## 1,3-beta-glucan synthase component (DUF1218) (At1g61065), Arabidopsis thaliana [Q8W576]

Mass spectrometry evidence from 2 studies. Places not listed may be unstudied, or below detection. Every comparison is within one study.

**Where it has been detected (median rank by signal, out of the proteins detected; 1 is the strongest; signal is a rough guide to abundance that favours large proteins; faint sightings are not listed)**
• seed	no. 2700 of 7800 (1 study)

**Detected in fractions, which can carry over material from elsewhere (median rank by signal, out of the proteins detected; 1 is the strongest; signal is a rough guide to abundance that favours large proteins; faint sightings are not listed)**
• seed, monosomes	no. 1200 of 6300 (1 study)

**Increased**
• seeds of Arabidopsis thaliana accession Cvi-0 vs seeds of Arabidopsis thaliana accession Col-0 | Cvi-0 vs Col-0, imbibed seeds, monosomal fraction | 2.2x (n=3)